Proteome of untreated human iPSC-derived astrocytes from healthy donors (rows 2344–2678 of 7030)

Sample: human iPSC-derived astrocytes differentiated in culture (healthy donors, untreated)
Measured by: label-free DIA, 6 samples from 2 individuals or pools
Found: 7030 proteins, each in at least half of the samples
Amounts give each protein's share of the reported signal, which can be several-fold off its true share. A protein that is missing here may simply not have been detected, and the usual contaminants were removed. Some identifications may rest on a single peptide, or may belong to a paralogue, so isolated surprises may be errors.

Adhesion G protein-coupled receptor A2 (ADGRA2): 54 ppm; Dynactin subunit 2 (DCTN2): 54 ppm; Protein IWS1 homolog (IWS1): 53 ppm; Splicing factor 1 (SF1): 53 ppm; Transcription elongation factor A protein 1 (TCEA1): 53 ppm; Transport and Golgi organization protein 2 homolog (TANGO2): 53 ppm; 26S proteasome non-ATPase regulatory subunit 9 (PSMD9): 53 ppm; Phosphatidylinositol-3-phosphatase SAC1 (SACM1L): 53 ppm; Short/branched chain specific acyl-CoA dehydrogenase, mitochondrial (ACADSB): 53 ppm; Protein FAM98B (FAM98B/FAM98A): 53 ppm; Serine/threonine-protein kinase mTOR (MTOR): 53 ppm; COP9 signalosome complex subunit 4 (COPS4): 53 ppm; Histone-binding protein RBBP7 (RBBP7): 53 ppm; Ribosomal RNA small subunit methyltransferase NEP1 (EMG1): 53 ppm; Transforming acidic coiled-coil-containing protein 1 (TACC1): 53 ppm; Sorting nexin-5 (SNX5): 53 ppm; Alpha-N-acetylgalactosaminidase (NAGA): 53 ppm; Nascent polypeptide-associated complex subunit alpha-2 (NACA2): 53 ppm; ADP-ribose glycohydrolase OARD1 (OARD1): 53 ppm.
UDP-glucose:glycoprotein glucosyltransferase 2 (UGGT2/UGGT1): 53 ppm; Casein kinase II subunit alpha (CSNK2A1): 53 ppm; Protein kinase C iota type (PRKCI): 53 ppm; FAS-associated factor 1 (FAF1): 53 ppm; Cytochrome c oxidase subunit 5B, mitochondrial (COX5B): 53 ppm; HBS1-like protein (HBS1L): 53 ppm; Uncharacterized protein C1orf198 (C1orf198): 53 ppm; Serine/threonine-protein phosphatase 2A 56 kDa regulatory subunit gamma isoform (PPP2R5C/PPP2R5D): 53 ppm; Dual specificity protein phosphatase 3 (DUSP3): 53 ppm; DNA-directed RNA polymerase II subunit RPB1 (POLR2A): 53 ppm; Insulin-degrading enzyme (IDE): 53 ppm; Trafficking protein particle complex subunit 8 (TRAPPC8): 53 ppm; Ras-related protein Rap-2b (RAP2B): 53 ppm; KN motif and ankyrin repeat domain-containing protein 2 (KANK2): 53 ppm; Tumor necrosis factor receptor superfamily member 10B (TNFRSF10B): 53 ppm; Leucine-rich repeat-containing protein 40 (LRRC40): 53 ppm; Cytoplasmic 60S subunit biogenesis factor ZNF622 (ZNF622): 53 ppm; Myeloid-associated differentiation marker (MYADM): 53 ppm; Alkaline phosphatase, tissue-nonspecific isozyme (ALPL): 53 ppm.
Fibulin-1 (FBLN1): 52 ppm; 3-hydroxyisobutyryl-CoA hydrolase, mitochondrial (HIBCH): 52 ppm; Monoglyceride lipase (MGLL): 52 ppm; Isocitrate dehydrogenase [NAD] subunit beta, mitochondrial (IDH3B): 52 ppm; Ubiquitin-like modifier-activating enzyme 5 (UBA5): 52 ppm; Unconventional myosin-Ie (MYO1E): 52 ppm; Adenylate kinase 4, mitochondrial (AK4): 52 ppm; U4/U6.U5 tri-snRNP-associated protein 1 (SART1): 52 ppm; Cyclin-dependent kinase 11B (CDK11B): 52 ppm; Liprin-beta-1 (PPFIBP1): 52 ppm; Sorting nexin-27 (SNX27): 52 ppm; Small ribosomal subunit protein mS39 (PTCD3): 52 ppm; EPM2A-interacting protein 1 (EPM2AIP1): 52 ppm; Proton-coupled zinc antiporter SLC30A1 (SLC30A1): 52 ppm; Nuclear pore complex protein Nup88 (NUP88): 52 ppm; Small ribosomal subunit protein bS1m (MRPS28): 52 ppm; Tumor susceptibility gene 101 protein (TSG101): 52 ppm; Nuclear cap-binding protein subunit 1 (NCBP1): 52 ppm; Cyclin-G-associated kinase (GAK): 52 ppm.
Polypeptide N-acetylgalactosaminyltransferase 10 (GALNT10): 52 ppm; Cytochrome b5 type B (CYB5B): 52 ppm; WD repeat-containing protein 37 (WDR37): 52 ppm; NADH dehydrogenase [ubiquinone] 1 beta subcomplex subunit 3 (NDUFB3): 52 ppm; Serine--tRNA ligase, mitochondrial (SARS2): 52 ppm; Protein unc-119 homolog B (UNC119B): 52 ppm; Neuron navigator 1 (NAV1): 52 ppm; Coiled-coil domain-containing protein 71 (CCDC71): 52 ppm; Fibronectin type III domain-containing protein 3B (FNDC3B): 52 ppm; Adhesion G protein-coupled receptor L2 (ADGRL2): 52 ppm; Transcription elongation factor SPT5 (SUPT5H): 52 ppm; Dehydrogenase/reductase SDR family member 1 (DHRS1): 52 ppm; Regulator of microtubule dynamics protein 3 (RMDN3): 52 ppm; Growth factor receptor-bound protein 2 (GRB2): 52 ppm; NADH dehydrogenase [ubiquinone] 1 beta subcomplex subunit 6 (NDUFB6): 52 ppm; Protein spinster homolog 1 (SPNS1): 52 ppm; Holocytochrome c-type synthase (HCCS): 51 ppm; Stromal membrane-associated protein 1 (SMAP1): 51 ppm; Di-N-acetylchitobiase (CTBS): 51 ppm.
2-oxoisovalerate dehydrogenase subunit alpha, mitochondrial (BCKDHA): 51 ppm; RNA-binding protein FXR2 (FXR2): 51 ppm; Nuclear pore complex protein Nup85 (NUP85): 51 ppm; SRSF protein kinase 1 (SRPK1): 51 ppm; DnaJ homolog subfamily C member 8 (DNAJC8): 51 ppm; Monofunctional C1-tetrahydrofolate synthase, mitochondrial (MTHFD1L): 51 ppm; N-acylneuraminate cytidylyltransferase (CMAS): 51 ppm; Secretory carrier-associated membrane protein 1 (SCAMP1): 51 ppm; Rap1 GTPase-GDP dissociation stimulator 1 (RAP1GDS1): 51 ppm; Nuclear receptor coactivator 5 (NCOA5): 51 ppm; DNA ligase 1 (LIG1): 51 ppm; Methyl-CpG-binding protein 2 (MECP2): 51 ppm; Sialate O-acetylesterase (SIAE): 51 ppm; Peptidyl-prolyl cis-trans isomerase H (PPIH): 51 ppm; Probable cytosolic iron-sulfur protein assembly protein CIAO1 (CIAO1): 51 ppm; Sentrin-specific protease 3 (SENP3): 51 ppm; THO complex subunit 2 (THOC2): 51 ppm; Cadherin-11 (CDH11): 51 ppm; Nucleoredoxin (NXN): 51 ppm.
Girdin (CCDC88A): 51 ppm; DNA replication licensing factor MCM3 (MCM3): 51 ppm; Protein ITPRID2 (ITPRID2): 51 ppm; Dedicator of cytokinesis protein 5 (DOCK5): 51 ppm; Etoposide-induced protein 2.4 homolog (EI24): 51 ppm; ER membrane protein complex subunit 2 (EMC2): 51 ppm; Lethal(2) giant larvae protein homolog 1 (LLGL1): 51 ppm; RNA helicase aquarius (AQR): 51 ppm; tRNA methyltransferase 10 homolog C (TRMT10C): 50 ppm; Protein phosphatase 1A (PPM1A): 50 ppm; Bcl-2-like protein 13 (BCL2L13): 50 ppm; Cyclin-dependent kinase 4 (CDK4): 50 ppm; Huntingtin-interacting protein 1-related protein (HIP1R): 50 ppm; Heparan sulfate 2-O-sulfotransferase 1 (HS2ST1): 50 ppm; Exocyst complex component 3 (EXOC3): 50 ppm; Sorting nexin-18 (SNX18): 50 ppm; Ubiquitin-like protein ISG15 (ISG15): 50 ppm; Alpha-synuclein (SNCA): 50 ppm; Actin-binding protein WASF2 (WASF2): 50 ppm.
DDB1- and CUL4-associated factor 8 (DCAF8): 50 ppm; Striatin-3 (STRN3): 50 ppm; 3-ketodihydrosphingosine reductase (KDSR): 50 ppm; Piezo-type mechanosensitive ion channel component 1 (PIEZO1): 50 ppm; Myopalladin (MYPN/PALLD): 50 ppm; Exocyst complex component 7 (EXOC7): 50 ppm; Protein Niban 1 (NIBAN1): 50 ppm; Forkhead box protein K1 (FOXK1): 50 ppm; DBIRD complex subunit ZNF326 (ZNF326): 50 ppm; E3 ubiquitin-protein ligase RNF213 (RNF213): 50 ppm; Interferon-inducible double-stranded RNA-dependent protein kinase activator A (PRKRA): 50 ppm; Syndecan-4 (SDC4): 50 ppm; NADH dehydrogenase [ubiquinone] 1 subunit C2 (NDUFC2): 50 ppm; 5'-AMP-activated protein kinase catalytic subunit alpha-2 (PRKAA2/PRKAA1): 50 ppm; SAFB-like transcription modulator (SLTM): 50 ppm; Ufm1-specific protease 2 (UFSP2): 50 ppm; NADP-dependent malic enzyme (ME1): 50 ppm; Exosome RNA helicase MTR4 (MTREX): 50 ppm; DNA topoisomerase 2-alpha (TOP2A/TOP2B): 50 ppm.
ADP-ribosylation factor GTPase-activating protein 2 (ARFGAP2): 50 ppm; Ribosome quality control complex subunit TCF25 (TCF25): 50 ppm; Nuclear pore complex protein Nup153 (NUP153): 50 ppm; Methionine aminopeptidase 1 (METAP1): 50 ppm; Endophilin-B2 (SH3GLB2/SH3GLB1): 50 ppm; Serine/threonine-protein kinase 24 (STK24): 50 ppm; Cytochrome c oxidase subunit 1 (MT-CO1): 50 ppm; Pyruvate dehydrogenase protein X component, mitochondrial (PDHX): 49 ppm; Calcium-binding protein 39 (CAB39): 49 ppm; Transmembrane emp24 domain-containing protein 1 (TMED1): 49 ppm; Ubiquitin carboxyl-terminal hydrolase MINDY-3 (MINDY3): 49 ppm; Laminin subunit alpha-5 (LAMA5): 49 ppm; Striatin-interacting protein 1 (STRIP1): 49 ppm; Nucleoside diphosphate kinase, mitochondrial (NME4): 49 ppm; Phosphatidylinositol 4-kinase alpha (PI4KA): 49 ppm; ATP-dependent RNA helicase DDX18 (DDX18): 49 ppm; Aldehyde dehydrogenase family 3 member A2 (ALDH3A2): 49 ppm; Oxaloacetate tautomerase FAHD2A, mitochondrial (FAHD2A): 49 ppm; N-alpha-acetyltransferase 16, NatA auxiliary subunit (NAA16/NAA15): 49 ppm.
Tubulointerstitial nephritis antigen-like (TINAGL1): 49 ppm; DnaJ homolog subfamily C member 5 (DNAJC5): 49 ppm; Prefoldin subunit 3 (VBP1): 49 ppm; Importin subunit alpha-3 (KPNA4): 49 ppm; Protein MEMO1 (MEMO1): 49 ppm; Nucleolar complex protein 3 homolog (NOC3L): 49 ppm; Protein-L-isoaspartate(D-aspartate) O-methyltransferase (PCMT1): 49 ppm; Thioredoxin-related transmembrane protein 4 (TMX4): 49 ppm; Anthrax toxin receptor 2 (ANTXR2): 49 ppm; tRNA N6-adenosine threonylcarbamoyltransferase (OSGEP): 49 ppm; Mannosyl-oligosaccharide 1,2-alpha-mannosidase IA (MAN1A1): 49 ppm; Testis-expressed protein 264 (TEX264): 49 ppm; Splicing factor 45 (RBM17): 49 ppm; KIF-binding protein (KIFBP): 49 ppm; Inositol polyphosphate 5-phosphatase OCRL (OCRL): 49 ppm; Protein pelota homolog (PELO): 49 ppm; Large ribosomal subunit protein bL9m (MRPL9): 49 ppm; Ubiquitin-conjugating enzyme E2 H (UBE2H): 49 ppm; Endoplasmic reticulum aminopeptidase 2 (ERAP2): 49 ppm.
Luc7-like protein 3 (LUC7L3): 49 ppm; Phosducin-like protein 3 (PDCL3): 49 ppm; Transportin-2 (TNPO2/TNPO1): 49 ppm; Large ribosomal subunit protein mL45 (MRPL45): 48 ppm; Proteasome activator complex subunit 3 (PSME3): 48 ppm; Small COPII coat GTPase SAR1B (SAR1B): 48 ppm; Armadillo repeat-containing X-linked protein 2 (ARMCX2): 48 ppm; Pyridoxal phosphate homeostasis protein (PLPBP): 48 ppm; Serine/threonine-protein kinase WNK1 (WNK1): 48 ppm; Coiled-coil domain-containing protein 86 (CCDC86): 48 ppm; Ribonucleoprotein PTB-binding 1 (RAVER1): 48 ppm; Translation initiation factor eIF2B subunit gamma (EIF2B3): 48 ppm; Uncharacterized protein KIAA2013 (KIAA2013): 48 ppm; Bone morphogenetic protein 1 (BMP1): 48 ppm; F-box only protein 2 (FBXO2): 48 ppm; Sacsin (SACS): 48 ppm; Acetyl-coenzyme A synthetase, cytoplasmic (ACSS2): 48 ppm; Phosphatidylserine synthase 1 (PTDSS1): 48 ppm; Dual specificity mitogen-activated protein kinase kinase 3 (MAP2K3/MAP2K6): 48 ppm.
Cytospin-A (SPECC1L): 48 ppm; Histone acetyltransferase type B catalytic subunit (HAT1): 48 ppm; Glycoprotein-N-acetylgalactosamine 3-beta-galactosyltransferase 1 (C1GALT1): 48 ppm; A-kinase anchor protein 9 (AKAP9): 48 ppm; Glutamate--cysteine ligase catalytic subunit (GCLC): 48 ppm; STARD3 N-terminal-like protein (STARD3NL): 48 ppm; DDB1- and CUL4-associated factor 7 (DCAF7): 48 ppm; Lysophosphatidylserine lipase ABHD12 (ABHD12): 48 ppm; Peripheral plasma membrane protein CASK (CASK): 48 ppm; SURP and G-patch domain-containing protein 2 (SUGP2): 48 ppm; Adapter molecule crk (CRK): 48 ppm; Nucleoporin Nup37 (NUP37): 48 ppm; SCY1-like protein 2 (SCYL2): 48 ppm; E3 ubiquitin-protein ligase TRIM22 (TRIM22): 48 ppm; Acidic leucine-rich nuclear phosphoprotein 32 family member E (ANP32E): 48 ppm; ATP synthase peripheral stalk subunit F6, mitochondrial (ATP5PF): 48 ppm; Amyloid-beta precursor protein (APP): 48 ppm; Cysteine protease ATG4B (ATG4B): 48 ppm; Glutathione S-transferase Mu 2 (GSTM2): 48 ppm.
RNA-binding motif, single-stranded-interacting protein 2 (RBMS2): 48 ppm; CDK5 regulatory subunit-associated protein 3 (CDK5RAP3): 48 ppm; Carnitine O-palmitoyltransferase 2, mitochondrial (CPT2): 48 ppm; Mitochondrial chaperone BCS1 (BCS1L): 48 ppm; Transmembrane emp24 domain-containing protein 3 (TMED3): 48 ppm; Kin of IRRE-like protein 1 (KIRREL1): 48 ppm; Ankyrin repeat domain-containing protein 17 (ANKRD17/ANKHD1): 48 ppm; Kinesin-like protein KIF1C (KIF1C/KIF1B/KIF1A): 48 ppm; Splicing regulatory glutamine/lysine-rich protein 1 (SREK1): 48 ppm; Dihydropyrimidinase-related protein 4 (DPYSL4): 48 ppm; Glypican-6 (GPC6): 48 ppm; Spartin (SPART): 48 ppm; Guanine nucleotide-binding protein G(i) subunit alpha-1 (GNAI1): 47 ppm; Protein MAK16 homolog (MAK16): 47 ppm; Beta-mannosidase (MANBA): 47 ppm; Small ribosomal subunit protein mS29 (DAP3): 47 ppm; Large subunit GTPase 1 homolog (LSG1): 47 ppm; Alpha-ketoglutarate-dependent dioxygenase FTO (FTO): 47 ppm; Aldehyde dehydrogenase family 16 member A1 (ALDH16A1): 47 ppm.
Protein O-glucosyltransferase 2 (POGLUT2): 47 ppm; Casein kinase I isoform alpha (CSNK1A1): 47 ppm; Nucleoporin p54 (NUP54): 47 ppm; Bis(monoacylglycero)phosphate synthase CLN5 (CLN5): 47 ppm; Trafficking protein particle complex subunit 3 (TRAPPC3): 47 ppm; GRIP1-associated protein 1 (GRIPAP1): 47 ppm; Platelet-activating factor acetylhydrolase IB subunit alpha2 (PAFAH1B2): 47 ppm; Periodic tryptophan protein 1 homolog (PWP1): 47 ppm; Platelet-activating factor acetylhydrolase IB subunit alpha1 (PAFAH1B3): 47 ppm; BPTF-associated chromatin complex component 1 (BACC1): 47 ppm; CDKN2A-interacting protein (CDKN2AIP): 47 ppm; Transmembrane 9 superfamily member 1 (TM9SF1): 47 ppm; DCC-interacting protein 13-alpha (APPL1): 47 ppm; Alpha-1,3/1,6-mannosyltransferase ALG2 (ALG2): 47 ppm; DNA replication licensing factor MCM5 (MCM5): 47 ppm; Activating signal cointegrator 1 (TRIP4): 47 ppm; Pleckstrin homology-like domain family B member 2 (PHLDB2): 47 ppm; DnaJ homolog subfamily C member 7 (DNAJC7): 47 ppm; Integrin beta-4 (ITGB4): 47 ppm.
Guanine nucleotide-binding protein G(I)/G(S)/G(O) subunit gamma-2 (GNG2): 47 ppm; Protocadherin gamma-B6 (PCDHGB6): 47 ppm; Cell surface hyaluronidase CEMIP2 (CEMIP2): 47 ppm; Serine/threonine-protein phosphatase 2A 56 kDa regulatory subunit epsilon isoform (PPP2R5E): 47 ppm; ELKS/Rab6-interacting/CAST family member 1 (ERC1): 47 ppm; Large ribosomal subunit protein mL48 (MRPL48): 47 ppm; Small ubiquitin-related modifier 2 (SUMO2): 47 ppm; V-type proton ATPase subunit D (ATP6V1D): 47 ppm; Ribonucleases P/MRP protein subunit POP1 (POP1): 46 ppm; Oxysterol-binding protein-related protein 3 (OSBPL3): 46 ppm; Thioredoxin-interacting protein (TXNIP): 46 ppm; Cilia- and flagella-associated protein 298 (CFAP298): 46 ppm; RNA-binding protein 12B (RBM12B): 46 ppm; ADP-dependent glucokinase (ADPGK): 46 ppm; Phosphoserine phosphatase (PSPH): 46 ppm; Large ribosomal subunit protein mL65 (MRPS30): 46 ppm; Aminopeptidase N (ANPEP): 46 ppm; Tubulin-specific chaperone C (TBCC): 46 ppm; SWI/SNF complex subunit SMARCC2 (SMARCC2): 46 ppm.
Fibroblast growth factor 2 (FGF2): 46 ppm; Nuclear factor 1 B-type (NFIB/NFIC/NFIA/…): 46 ppm; Phosphatidylserine synthase 2 (PTDSS2): 46 ppm; Core-binding factor subunit beta (CBFB): 46 ppm; Guanidinoacetate N-methyltransferase (GAMT): 46 ppm; NHL repeat-containing protein 2 (NHLRC2): 46 ppm; U6 snRNA-associated Sm-like protein LSm6 (LSM6): 46 ppm; Centrosome-associated protein CEP250 (CEP250): 46 ppm; N(6)-adenosine-methyltransferase catalytic subunit METTL3 (METTL3): 46 ppm; Histone-lysine N-methyltransferase SETD7 (SETD7): 46 ppm; Ethanolaminephosphotransferase 1 (SELENOI): 46 ppm; Translation initiation factor eIF2B subunit delta (EIF2B4): 46 ppm; NudC domain-containing protein 2 (NUDCD2): 46 ppm; NADH dehydrogenase [ubiquinone] 1 beta subcomplex subunit 8, mitochondrial (NDUFB8): 46 ppm; NADH dehydrogenase [ubiquinone] 1 beta subcomplex subunit 4 (NDUFB4): 46 ppm; Exportin-T (XPOT): 46 ppm; Unconventional myosin-Vc (MYO5C/MYO5A): 46 ppm; Coiled-coil and C2 domain-containing protein 1A (CC2D1A): 46 ppm; CYFIP-related Rac1 interactor B (CYRIB): 46 ppm.
Choline/ethanolaminephosphotransferase 1 (CEPT1): 46 ppm; Cytochrome c oxidase assembly protein COX20, mitochondrial (COX20): 46 ppm; Ribosome production factor 2 homolog (RPF2): 46 ppm; Ras-related protein R-Ras2 (RRAS2): 46 ppm; Glutamine amidotransferase-like class 1 domain-containing protein 1 (GATD1): 46 ppm; Receptor-type tyrosine-protein phosphatase alpha (PTPRA): 45 ppm; Uroporphyrinogen-III synthase (Mgu): 45 ppm; Telomerase RNA component interacting RNase (TRIR): 45 ppm; Protein sel-1 homolog 1 (SEL1L): 45 ppm; Sedoheptulokinase (SHPK): 45 ppm; Large ribosomal subunit protein uL16m (MRPL16): 45 ppm; Chromodomain-helicase-DNA-binding protein 3 (CHD3/CHD4): 45 ppm; ADP-ribosylation factor-like protein 2 (ARL2): 45 ppm; Probable N-acetyltransferase 14 (NAT14): 45 ppm; Protein kinase C and casein kinase substrate in neurons protein 3 (PACSIN3): 45 ppm; Delta-1-pyrroline-5-carboxylate dehydrogenase, mitochondrial (ALDH4A1): 45 ppm; Apolipoprotein L2 (APOL2): 45 ppm; Ras suppressor protein 1 (RSU1): 45 ppm; Vacuolar protein sorting-associated protein 33B (VPS33B): 45 ppm.
Elongator complex protein 1 (ELP1): 45 ppm; CCHC-type zinc finger nucleic acid binding protein (CNBP): 45 ppm; Ubiquitin carboxyl-terminal hydrolase 24 (USP24): 45 ppm; NADH dehydrogenase [ubiquinone] 1 alpha subcomplex subunit 11 (NDUFA11): 45 ppm; WASH complex subunit 4 (WASHC4): 45 ppm; Adenosylhomocysteinase 3 (AHCYL2): 45 ppm; Vinexin (SORBS3): 45 ppm; Small ribosomal subunit protein uS9m (MRPS9): 45 ppm; Axin interactor, dorsalization-associated protein (AIDA): 45 ppm; mRNA cap guanine-N(7) methyltransferase (RNMT): 45 ppm; G-rich sequence factor 1 (GRSF1): 45 ppm; Importin subunit alpha-1 (KPNA2): 45 ppm; Glutamate-rich WD repeat-containing protein 1 (GRWD1): 45 ppm; Procathepsin L (CTSL): 45 ppm; Notchless protein homolog 1 (NLE1): 45 ppm; Phosphatidylinositol 3,4,5-trisphosphate 5-phosphatase 2 (INPPL1): 45 ppm; Coronin-2B (CORO2B): 45 ppm; DnaJ homolog subfamily B member 6 (DNAJB6/DNAJB2): 45 ppm; Phosphoribosyl pyrophosphate synthase-associated protein 2 (PRPSAP2): 45 ppm.
Nuclear pore complex protein Nup155 (NUP155): 45 ppm; Matrix-remodeling-associated protein 7 (MXRA7): 45 ppm; SWI/SNF-related matrix-associated actin-dependent regulator of chromatin subfamily A member 1 (SMARCA1): 45 ppm; Small ribosomal subunit protein mS27 (MRPS27): 45 ppm; Prenylated Rab acceptor protein 1 (RABAC1): 45 ppm; GRIP and coiled-coil domain-containing protein 2 (GCC2): 45 ppm; Phosphopantothenate--cysteine ligase (PPCS): 45 ppm; Elongation factor-like GTPase 1 (EFL1): 45 ppm; YTH domain-containing family protein 2 (YTHDF2): 45 ppm; Elongator complex protein 2 (ELP2): 45 ppm; Large ribosomal subunit protein uL22m (MRPL22): 45 ppm; Phosphatidylinositol-3,5-bisphosphate 3-phosphatase MTMR6 (MTMR6): 45 ppm.